## PF3D7_1012900 – Autophagy-related protein 18 in Plasmodium falciparum [Q8IJR6]

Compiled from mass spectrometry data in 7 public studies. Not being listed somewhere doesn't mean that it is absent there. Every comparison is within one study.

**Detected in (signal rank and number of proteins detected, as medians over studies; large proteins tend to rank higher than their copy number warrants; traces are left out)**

  cultured cells: no. 280 of 3500 (3 studies, 220 to 360)
  gametocytes: no. 380 of 4300 (1 study)
  cultured cells (Plasmodium falciparum with Homo sapiens): no. 320 of 2500 (1 study)
  asexual blood stage (Plasmodium falciparum with Homo sapiens): no. 680 of 5900 (1 study)
  stage V gametocytes: no. 920 of 2300 (1 study)

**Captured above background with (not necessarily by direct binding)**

  streptavidin pull-downs from schizont-stage Plasmodium falciparum NF54 parasites cultured in human erythrocytes | PfSAMS-GFP-BirA pull-down vs wild-type NF54 control pull-down | 2× (n=3)